**Homo sapiens Epididymis luminal protein 215 (HEL-215)**

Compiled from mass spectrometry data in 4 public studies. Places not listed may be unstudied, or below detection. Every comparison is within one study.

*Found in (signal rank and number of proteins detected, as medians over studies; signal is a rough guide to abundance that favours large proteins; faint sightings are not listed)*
* craniopharyngioma — rank 200 of 5300 (1 study)
* coronary artery smooth muscle cells — rank 400 of 3600 (2 studies, 390 to 410)
* hTERT-BJ-5ta fibroblasts — rank 910 of 2300 (1 study)